== Guf1 – GTP binding elongation factor GUF1 in Rattus norvegicus [D3ZHF8] ==

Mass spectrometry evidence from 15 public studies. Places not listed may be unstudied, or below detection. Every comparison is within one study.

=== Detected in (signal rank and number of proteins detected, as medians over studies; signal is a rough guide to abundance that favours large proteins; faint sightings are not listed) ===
* heart left ventricle  no. 1900 of 3300 (1 study)
* heart  no. 2500 of 5500 (4 studies, 1900 to 4000)
* left ventricle  no. 2500 of 5400 (1 study)
* right ventricle  no. 2600 of 5300 (1 study)
* atrial cardiomyocytes  no. 2500 of 4400 (1 study)
* left atrium  no. 3400 of 5600 (1 study)
* INS-1E cells  no. 4700 of 10000 (1 study)
* right atrium  no. 3600 of 5700 (1 study)
* kidney  no. 4200 of 7600 (2 studies, 3800 to 4500)
* kidney tubules  no. 3700 of 5900 (1 study)
* spinal cord  no. 4100 of 6900 (2 studies, 3800 to 4300)
* heart primordium  no. 4500 of 7200 (1 study)
* neurointermediate lobe of pituitary  no. 4600 of 7300 (2 studies, 4000 to 5200)
* primitive heart tube  no. 4600 of 7100 (1 study)

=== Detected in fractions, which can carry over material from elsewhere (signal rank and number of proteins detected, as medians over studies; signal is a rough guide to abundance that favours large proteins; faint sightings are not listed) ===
* INS-1E cells, membranes  no. 2400 of 9300 (1 study)

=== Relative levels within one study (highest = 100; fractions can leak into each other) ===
* left ventricle 100, right ventricle 85, left atrium 39, right atrium 33
* fractions of INS-1E cells: membranes 100, whole 36, nucleus 24

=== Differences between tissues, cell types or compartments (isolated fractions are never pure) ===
* Rattus norvegicus INS-1E cells; membrane fraction vs total lysate: 2.2x higher (n=3)
* Rattus norvegicus INS-1E cells; nucleus vs total lysate: 1.6x lower (n=3)
* heart tissue of rats; left atrium vs left ventricle: 2.2x lower (n=3)
* heart tissue of rats; right atrium vs right ventricle: 2.3x lower (n=3)